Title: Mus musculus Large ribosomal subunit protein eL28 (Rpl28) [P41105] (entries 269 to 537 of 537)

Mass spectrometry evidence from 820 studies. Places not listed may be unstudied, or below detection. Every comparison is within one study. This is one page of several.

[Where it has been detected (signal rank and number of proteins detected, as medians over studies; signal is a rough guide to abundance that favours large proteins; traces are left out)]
iKras PDAC cells | #1200 of 5100 (1 study)
late 2-cell embryo | #1200 of 5200 (2 studies, 960 to 1400)
brainstem | #1200 of 5000 (2 studies, 680 to 1700)
brain | #1200 of 5300 (38 studies, middle half 830 to 2100)
blood plasma | #840 of 2400 (1 study)
gastrocnemius muscle | #1000 of 3400 (5 studies, 540 to 1500)
cerebral cortex | #1200 of 4500 (13 studies, middle half 1100 to 1500)
KPK cells | #1000 of 3700 (1 study)
back skin dermis | #750 of 1900 (1 study)
dentate gyrus | #1100 of 3800 (2 studies, 990 to 1200)
forearm bone | #1400 of 6400 (1 study)
tear fluid | #580 of 1100 (1 study)
sciatic nerve | #1400 of 6400 (5 studies, 490 to 2200)
tibialis anterior muscle | #890 of 2400 (2 studies, 540 to 1300)
liver sinusoidal endothelial cells | #1500 of 6500 (1 study)
ear dermis | #810 of 2000 (1 study)
kidney (Mus musculus with Mouse kidney parvovirus) | #840 of 2100 (1 study)
quadriceps muscle | #1000 of 3100 (3 studies, 630 to 1400)
cortical cultures (Mus musculus with Human alphaherpesvirus 1) | #1200 of 4100 (1 study)
cortical cultures | #1200 of 4200 (1 study)
cortical projection neurons | #720 of 1400 (1 study)
synovial fluid | #840 of 2000 (1 study)
muscle-tendon junction | #1100 of 3400 (1 study)
oocytes and preimplantation embryos | #980 of 2600 (1 study)
flexor digitorum brevis muscle | #790 of 1700 (1 study)
heart infarct border zone | #1000 of 2900 (1 study)
spleen T cells | #1100 of 3300 (1 study)
cortical thymic epithelial cells | #1100 of 2900 (1 study)
striatum | #1400 of 4900 (10 studies, middle half 650 to 2000)
femur | #1600 of 6200 (1 study)
cortico-hippocampal neurons | #1300 of 3800 (1 study)
hippocampus | #1300 of 4300 (34 studies, middle half 930 to 1600)
lung neutrophils | #1300 of 4000 (2 studies, 790 to 1800)
saliva | #1100 of 2700 (1 study)
subcutaneous adipose tissue | #1600 of 6200 (2 studies, 1200 to 2000)
skeletal muscle fibers | #870 of 1700 (2 studies, 460 to 1300)
monocytic MDSCs | #930 of 1900 (1 study)
cortical neurons (Mus musculus with West Nile virus) | #1500 of 4800 (1 study)
metaphase II oocytes | #890 of 1600 (1 study)
hepatocellular carcinoma tumor | #730 of 1100 (1 study)
medial prefrontal cortex | #1100 of 2400 (1 study)
mini-oocytes | #1700 of 6000 (1 study)
ventral tegmental area | #1300 of 3200 (1 study)
prefrontal cortex | #1700 of 5600 (4 studies, 1000 to 1800)
1-cell embryo | #890 of 1500 (1 study)
podocytes | #1700 of 5500 (2 studies, 520 to 2900)
cortex | #1200 of 2500 (3 studies, 500 to 1300)
sperm | #1500 of 4200 (3 studies, 790 to 1800)
primary hepatocytes | #1800 of 4900 (2 studies, 680 to 2800)
lacrimal gland | #970 of 1500 (1 study)
thalamus | #2400 of 8800 (1 study)
full-grown oocytes | #1500 of 3200 (2 studies, 1400 to 1500)
MIN6 cells | #2000 of 5600 (2 studies, 1600 to 2300)
suprachiasmatic nucleus | #1000 of 1500 (1 study)
hippocampal slice culture | #1100 of 1800 (1 study)
triceps brachii muscle | #1200 of 2000 (1 study)
nucleus accumbens | #1700 of 3600 (2 studies, 1000 to 2300)
liver endothelial cells | #1800 of 4100 (1 study)
urine | #1300 of 2000 (1 study)
cerebrospinal fluid | #1300 of 1800 (1 study)
lung fibroblasts | #2600 of 7100 (1 study)
blood myeloid cells | #2400 of 6000 (1 study)
peripheral nerve | #1800 of 2900 (1 study)
lung adenocarcinoma cells | #2500 of 5500 (1 study)
astrocytes | #3000 of 6800 (2 studies, 2100 to 3900)
diaphragm | #2900 of 6100 (1 study)
mixed forebrain culture | #2200 of 3300 (1 study)
activated CD4+ T cells | #2700 of 4600 (2 studies, 2600 to 2900)
midbrain | #3200 of 5100 (1 study)

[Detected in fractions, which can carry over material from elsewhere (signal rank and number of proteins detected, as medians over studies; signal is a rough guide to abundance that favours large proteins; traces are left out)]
MC3T3-E1 cells, matrix vesicles | #35 of 1600 (1 study)
stem cells, chromatin | #75 of 4300 (1 study)
neocortex, 80S ribosomes | #59 of 2200 (1 study)
pluripotent stem cells, chromatin | #95 of 5600 (1 study)
forebrain, ribosome-enriched fraction | #27 of 400 (1 study)
leptotene/zygotene spermatocytes, chromatin | #56 of 1700 (1 study)
neocortex, polysomes | #72 of 2000 (1 study)
embryonic tissues, ribosomes | #40 of 570 (1 study)
bone marrow, cytoplasm | #150 of 7300 (1 study)
GT1-7 cells, mitochondria | #110 of 3400 (1 study)
C2C12 cells, cytoplasm | #150 of 6900 (1 study)
embryonic stem cells, ribosome-associated proteins | #52 of 730 (1 study)
hepatic stellate cells, cytosol | #120 of 3100 (1 study)
cortical neuron soma, soma | #170 of 5800 (1 study)
brain microvessels, microvascular fragments | #220 of 9100 (1 study)
kidney, ribosomes | #41 of 310 (1 study)
liver, ribosomes | #40 of 280 (1 study)
Engelbreth-Holm-Swarm sarcoma, extracellular matrix | #98 of 1600 (1 study)
thymus, ribosomes | #38 of 230 (1 study)
testis, 80S ribosomes | #96 of 1400 (1 study)
B16-F10 cells, protein aggregates | #97 of 1400 (1 study)
macrophages, ribosomes | #100 of 1400 (1 study)
GT1-7 cells, light organelle pellet | #160 of 3500 (1 study)
liver, post-nuclear supernatant | #180 of 3800 (1 study)
cytotoxic T cells, culture medium | #92 of 1000 (1 study)
E0771 LM2 cells, plasma membrane | #170 of 3300 (1 study)
T-cell blasts, exosomes | #170 of 3100 (1 study)
embryonic stem cells, mitotic chromosomes | #170 of 3100 (1 study)
embryonic stem cells, ribosome pellet | #85 of 730 (1 study)
RAW264.7 cells, extracellular vesicles | #100 of 930 (1 study)
brain, ribosomes | #66 of 340 (1 study)
frontal cortex, synaptosomes | #200 of 3000 (1 study)
cancer-associated fibroblasts, culture medium | #210 of 3400 (1 study)
bone marrow neutrophils, neutrophil extracellular traps | #250 of 4600 (1 study)
small intestinal epithelial cells, cytosol | #260 of 4900 (1 study)
brown adipocytes, mitochondria | #210 of 3200 (1 study)
J774 macrophages, light membranes | #210 of 3100 (1 study)
mesothelial cells, cytosol | #260 of 4200 (1 study)
embryonic stem cells, nucleus | #300 of 5400 (2 studies, 270 to 320)
embryonic stem cells, cytosol | #240 of 3300 (1 study)
liver, nucleus | #220 of 2800 (1 study)
brain, nucleus | #230 of 3100 (1 study)
bone marrow, membranes | #390 of 8500 (1 study)
heart, decellularized extracellular matrix | #220 of 2600 (1 study)
embryonic stem cells, acid-extracted histones | #150 of 1200 (1 study)
MH-S cells, extracellular vesicles | #300 of 4300 (1 study)
cerebral cortex, cytosol | #410 of 8200 (1 study)
pachytene/diplotene/diakinesis spermatocytes, chromatin | #210 of 2000 (1 study)
mesothelial cells, membranes | #380 of 6000 (1 study)
bone marrow-derived dendritic cells, phagosomes | #240 of 2300 (1 study)
RAW264.7 cells, phagosomes | #280 of 2800 (1 study)
brain, pericentric heterochromatin | #290 of 2800 (1 study)
Neuro-2a cells, soluble fraction | #200 of 1300 (1 study)
C2C12 cells, nucleus | #440 of 5800 (1 study)
induced regulatory T cells, cell surface | #280 of 2400 (1 study)
bone marrow neutrophils, neutrophil extracellular traps (Mus musculus with SFTS virus) | #380 of 4200 (1 study)
brain, extracellular vesicles | #280 of 2300 (2 studies, 180 to 390)
inferior colliculus, synaptosome-enriched P2 fraction | #420 of 4700 (1 study)
heart, membranes | #320 of 2700 (1 study)
hippocampus, cytosol | #580 of 7800 (1 study)
small intestinal epithelial cells, membranes | #520 of 6400 (1 study)
liver, membranes | #390 of 3500 (1 study)
dental epithelium, nucleus | #300 of 2000 (1 study)
cytotoxic T cells, extracellular vesicles | #270 of 1500 (1 study)
liver, mitochondria | #340 of 2400 (3 studies, 69 to 430)
C2C12 myotubes, culture medium | #250 of 1200 (1 study)
adipocytes, extracellular vesicles | #320 of 1800 (1 study)
hepatic stellate cells, membranes | #480 of 3900 (1 study)
hippocampus, autophagic vesicles | #330 of 1800 (1 study)
RAW264.7 cells, exosomes | #220 of 790 (1 study)
splenic dendritic cells, intracellular compartment | #310 of 1500 (1 study)
iKras PDAC cells, OOPS organic phase | #420 of 2600 (1 study)
SCLC cells, extracellular vesicles | #420 of 2300 (1 study)
T-cell blasts, T-cell immunological synaptosomes | #520 of 3300 (1 study)
liver, pericentric heterochromatin | #420 of 2100 (1 study)
heart left ventricle, soluble fraction | #580 of 3800 (1 study)
embryonic stem cells, chromatin | #600 of 3500 (4 studies, 420 to 1000)
liver, cytoplasm | #820 of 6600 (1 study)
hepatocytes, culture medium | #370 of 1400 (1 study)
retina photoreceptor segments, photoreceptor segments | #570 of 3000 (1 study)
hippocampus, synaptic membranes | #560 of 2900 (1 study)
embryonic fibroblasts, membranes | #640 of 3700 (1 study)
hippocampus, synaptosomes | #790 of 5600 (2 studies, 740 to 840)
cerebral cortex, synaptosomes | #950 of 8100 (1 study)
dermal microvascular endothelial cells, extracellular vesicles | #620 of 3300 (1 study)
embryonic stem cells, nuclear extract | #670 of 3800 (1 study)
liver, nuclear extract | #900 of 6500 (1 study)
brown adipose tissue, mitochondria | #800 of 4300 (1 study)
tail tendon, soluble fraction | #620 of 2600 (1 study)
urinary bladder, integral membranes | #530 of 1800 (1 study)
cerebellum, synaptic membranes | #700 of 3000 (1 study)
embryonic fibroblasts, chromatin gradient fraction 2 | #560 of 1900 (1 study)
forebrain excitatory neurons, nucleus | #630 of 2100 (1 study)
cortical neurons, membranes | #630 of 2100 (1 study)
heart, mitochondria | #680 of 2400 (2 studies, 470 to 890)
gonadal white adipocytes, culture medium | #1200 of 6900 (1 study)
epiblast stem cells, chromatin | #930 of 4000 (1 study)
retina outer nuclear layer, outer nuclear layer | #850 of 3200 (1 study)
retina, membranes | #990 of 4200 (1 study)
prefrontal cortex, synaptic membranes | #850 of 3100 (1 study)
spinal cord, insoluble fraction | #960 of 3800 (1 study)
striatum, synaptic membranes | #880 of 3000 (1 study)
brain endothelial cells, extracellular vesicles | #1200 of 4900 (1 study)
brain, membranes | #1400 of 4600 (1 study)
lung, nuclear extract | #1900 of 7400 (1 study)
kidney, nuclear extract | #1900 of 7200 (1 study)
striatum, synaptosomes | #2100 of 7800 (1 study)

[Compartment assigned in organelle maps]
ribosome | kidney, liver, tibialis anterior muscle

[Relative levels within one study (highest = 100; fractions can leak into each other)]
left ventricle 100, right ventricle 70, left atrium 42, right atrium 38
spleen 100, liver 86, kidney 58, cerebellum 52, down to lung 34
liver 100, kidney 60, brain 32
blastocyst 100, morula 54, 8-cell embryo 37, MII oocytes 25, down to late 2-cell embryo 17
tendon 100, skeletal muscle 22, muscle-tendon junction 15
liver 100, kidney 51, brain 33
spleen 100, bone marrow 87, liver 76, heart 39, down to skeletal muscle 13
paw skin 100, dorsal root ganglion 54, dorsal spinal cord 23, sciatic nerve 12
fractions of neural stem cells: cytosol 100, whole 58, nucleus 19
fractions of 4T1 cells: small extracellular vesicles 100, 2800 g pellet 65, large extracellular vesicles 55, blebbisomes 9, down to motile vesicles 2

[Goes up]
mouse oocytes and preimplantation embryos | 8-cell embryo vs 4-cell embryo | 2.1× (n=3)
primary B cells from mouse lymph nodes, activated in culture | LPS + IL-4 stimulation vs naive | 2.1× (n=3)
primary B cells from mouse lymph nodes | activated vs naive | 1.5× (n=3)
CD19+ B cells sorted from lymph nodes of adult C57BL/6 mice | LPS and IL-4 (24 h) vs naive | 2.4× (n=3)
splenic CD23+ B cells from mice, purified and stimulated in vitro | TLR9 ligand added vs none, in wild-type B cells stimulated with anti-IgM and anti-CD40 | 1.4× (n=4)
splenic CD23+ B cells from mice, purified and stimulated in vitro | TLR9 ligand added vs none, in Rock1 knockout B cells stimulated with anti-IgM and anti-CD40 | 1.4× (n=4)
B cells purified from lymph nodes of adult C57BL/6 mice | anti-CD40 + IL-4 (40 h) vs naive | 2.7× (n=3)
B cells purified from lymph nodes of adult C57BL/6 mice | anti-IgM (40 h) vs naive | 3× (n=3)
B cells purified from lymph nodes of adult C57BL/6 mice | anti-IgM + anti-CD40 (40 h) vs naive | 3.1× (n=3)
B cells purified from lymph nodes of adult C57BL/6 mice | anti-IgM + anti-CD40 + IL-4 (40 h) vs naive | 3× (n=3)
B cells purified from lymph nodes of adult C57BL/6 mice | anti-IgM + IL-4 (40 h) vs naive | 2.8× (n=3)
blastocysts from C57BL/6J female x PWK/PhJ male mice, cultured in vitro from 8-cell embryos vs full-grown oocytes of C57BL/6J female mice | blastocyst vs full-grown oocyte | 3.9× (n=2)
brown adipose tissue of mice | 12 weeks high-fat diet vs chow diet, in wild type | 2× (n=4)
naive CD4 T cells sorted from lymph nodes of mice | 24 h anti-CD3/CD28 activation vs resting, wild type | 2.1× (n=3)
primary CD4+ T cells from mice transduced with an empty vector | CD3/CD28 activation for 48 h vs non-stimulated, empty vector | 1.6× (n=4)
CD8+ T cells from wild-type mice | CD3/CD28 stimulation for 48 h vs not stimulated, Foxk1 knockout | 1.7× (n=4)
decellularized extracellular matrix of colon from mice | DSS colitis day 80 vs healthy | 1.8× (n=5)
isolated colonic epithelial cells of mice | Citrobacter rodentium infection (14 days) vs uninfected, in epithelial Dhps-deleted mice | 1.6× (n=3)
corpus callosum of mice | lysolecithin lesion at 7 dpi vs no injection | quantified only in 7 dpi (n=4)
corpus callosum of mice | lysolecithin lesion at 14 dpi vs no injection | quantified only in 14 dpi (n=5)
cultured primary cortical neurons from mouse embryos (DIV7) | glutamate (240 min) vs untreated | 1.5× (n=3)
ribosome-associated proteins enriched by RAPIDASH from mouse E14 embryonic stem cells vs ribosome-containing sucrose cushion pellet from mouse E14 embryonic stem cells | RAPIDASH eluate vs sucrose cushion pellet | 1.6× (n=3)
epiblast-like cells differentiated for 48 h from mouse J1 embryonic stem cells vs naive mouse J1 embryonic stem cells cultured in 2i/LIF | epiblast-like cells (48 h differentiation) vs naive embryonic stem cells, both wild type | 1.6× (n=3)
forepaws of mice | RDEB vs wild type, 3-4 weeks old | 3.3× (n=3)
medium conditioned for 24 h by gonadal white adipose tissue adipocytes from high-fat-diet-fed mice | medium from Atg7 knockout adipocytes vs medium from wild type adipocytes, both on high-fat diet | 1.9× (n=4)
hearts of 26-day-old Bud23 fl/fl mice | Bud23 knockout (Mck-Cre) vs Cre-negative littermate control | 1.5× (n=3)
intestinal epithelial cells isolated from the colon of mice | wild-type Citrobacter rodentium infection vs uninfected | 1.4× (n=2)
liver of adult male C57BL/6J mice | high-fat diet vs normal chow diet | 1.6× (n=2)
lung tissue of mice | bleomycin vs saline, in Vcan heterozygous mice | 1.8× (n=3)
cultured primary mouse mast cells | IgE and IL-33 vs untreated | 2.5× (n=4)
cultured primary mouse mast cells | IL-4 and IL-33 vs untreated | 1.7× (n=4)
cultured primary mouse mast cells | IgE, IL-4 and IL-33 vs untreated | 2.1× (n=4)
CD11b-positive microglia isolated from cerebrum of mice | APP NL-G-F knock-in vs wild type, 12 months old | 2× (n=3)
mouse oocytes and pre-implantation embryos, zona pellucida removed | morula vs 8-cell embryo | quantified only in Morula (n=2)
naive CD4+ T cells purified from spleens of mice | 24 h activation with anti-CD3/CD28 vs resting, young mice | 1.8× (n=3)
flow-sorted splenic CD4+ T cells from Plasmodium chabaudi-infected mice at day 6 of infection | activated (CD11a-positive) vs control (CD11a-negative) CD4+ T cells, in P2rx7 knockout mice | 1.8× (n=3)
tears of adult female mice | corneal abrasion (18 h) vs basal, in Pax6+/+ mice | 1.8× (n=5)

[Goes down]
conditioned medium of lethally irradiated mouse 3T3-J2 fibroblast feeder cells | low-quality vs standard-quality feeder layer, medium at 16 h | 1.5× (n=3)
secreted proteins in concentrated culture supernatant of mouse 9091 pancreatic cancer cells | trametinib plus nintedanib (3 days) vs untreated | 2× (n=3)
secreted proteins in concentrated culture supernatant of mouse 9091 pancreatic cancer cells | trametinib plus nintedanib (7 days) vs untreated | 1.8× (n=3)
splenic follicular B cells from mice, sorted and activated in culture with anti-IgM and IL-4 for 24 h | Myc knockout vs control | 2.5× (n=3)
membrane fraction of bone marrow cells from INR leukemic mice cultured ex vivo | methyl beta-cyclodextrin (6 h) vs vehicle | 2× (n=3)
brain of C57BL/6J mice | 4 weeks vs 1 week of age | 1.8× (n=9)
chromatin purified by SPACE from 46C mouse embryonic stem cells | 2i + LIF medium vs serum + LIF medium | 1.6× (n=2)
mouse embryonic stem cell-derived gastruloids | 48 h vs 0 h | 1.6× (n=3)
primary hepatocytes isolated from mouse liver, cultured | Lrrc58 siRNA B vs scramble siRNA | 1.3× (n=5)
mouse HL-1 cardiomyocyte cells | hypoxia (10% O2) 48 h vs normoxia | 2.6× (n=3)
neutrophils differentiated from mouse Hoxb8 cells for 4 days vs mouse Hoxb8 cell-derived progenitors, before differentiation | day 4 neutrophils vs day 0 progenitors, control cells | 1.6× (n=3)
whole lenses of postnatal day 30 C57BL/6J mice vs whole lenses of postnatal day 1 C57BL/6J mice | postnatal day 30 vs postnatal day 1, wild type | 1.5× (n=3)
quiescent primary lung fibroblasts from mice, grown to confluence in culture | 450 mOsm/l medium vs 350 mOsm/l control, both at 37 °C | 1.4× (n=2)
quiescent primary lung fibroblasts from mice, grown to confluence in culture | 32 °C vs 37 °C, both in 350 mOsm/l medium | 1.6× (n=2)
matrix vesicles isolated from extracellular matrix of MC3T3-E1 mouse osteoblast cultures | day 21 vs day 7 of osteogenic differentiation | 6.1× (n=3)
mouse embryonic fibroblast (MEF) cells | osmotic stress (sucrose 450 mosm/L, 24 h) vs control medium, both Bpgm knockdown | 1.5× (n=5)
neocortex lysate of CD-1 mice | E15.5 vs E14 | 2.1× (n=3)
phagosomes isolated from RAW264.7 mouse macrophages | IFN-γ activation vs resting | 2.7× (n=3)
tibialis anterior skeletal muscle of adult mice | p300/CBP double knockout (day 5) vs wild type | 1.3× (n=3)
back skin of mice | old vs young | 1.8× (n=4)
back skin of adult mice | zileuton vs vehicle gel, both with imiquimod | 1.9× (n=6)
testes of adult mice | Mov10l1 conditional knockout vs littermate control | 1.5× (n=5)

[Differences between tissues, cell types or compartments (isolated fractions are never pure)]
extracellular vesicles from mouse 4T1 breast cancer cells | MoVes vs small EVs | 47× lower (n=3)
extracellular vesicles from mouse 4T1 breast cancer cells | MoVes vs large EVs | 32× lower (n=3)
Mus musculus | brain capillary fraction vs whole brain lysate | 1.8× higher (n=4)
Mus musculus | dorsal spinal cord vs dorsal root ganglia | 2.3× lower (n=6)
Mus musculus | kidney vs brain | 1.8× higher (n=2)
Mus musculus | kidney vs brain | 1.5× higher (n=2)
Mus musculus nuclear extract | kidney vs liver, ZT4 | 2.4× lower (n=3)
Mus musculus nuclear extract | kidney vs liver, ZT7 | 4.2× lower (n=3)
heart tissue of mice | left atrium vs left ventricle | 2.3× lower (n=3)
Mus musculus | Lgr5-high cells vs Lgr5-low cells | 1.7× higher (n=12)
Mus musculus | liver vs kidney | 1.5× higher (n=4)
Mus musculus | liver vs brain | 3.1× higher (n=2)
Mus musculus | liver vs brain | 3× higher (n=2)
Mus musculus nuclear extract | lung vs liver, ZT7 | 5× lower (n=3)
mouse neural stem cells | nucleus vs whole cell input | 3.1× lower (n=4)
mouse neural stem cells | nucleus vs cytosol | 5.4× lower (n=4)
Mus musculus | preCFU-E vs preMegE, both wild type | 1.5× higher (n=3)
Mus musculus | outer nuclear layer vs photoreceptor segments, in control mice | 1.9× lower (n=6)
heart tissue of mice | right atrium vs right ventricle | 1.7× lower (n=3)
Mus musculus T-cell blasts | exosomes vs parental cell lysate | 4.7× higher (n=3)
Mus musculus T-cell blasts | TIS vs parental cell lysate | 3.5× higher (n=3)
Mus musculus T-cell blasts | exosomes vs parental cell lysate | 1.7× lower (n=3)

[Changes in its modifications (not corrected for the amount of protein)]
S115 phosphorylation (P41105): ULK1/ULK2 double knockout mouse embryonic fibroblasts | HBSS starvation (1 h) vs fed DMEM, in ULK1-re-expressing cells | 1.6× higher (n=5)